Neurospora crassa NCU04196, tRNA (adenine(58)-N(1))-methyltransferase catalytic subunit TRM61

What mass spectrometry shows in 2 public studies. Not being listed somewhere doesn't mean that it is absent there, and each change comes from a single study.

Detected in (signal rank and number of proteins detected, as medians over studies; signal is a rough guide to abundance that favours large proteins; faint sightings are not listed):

* cultured cells: no. 1700 of 2800 (1 study)
* conidia: no. 2100 of 3600 (1 study)
* mycelium: no. 2400 of 3600 (1 study)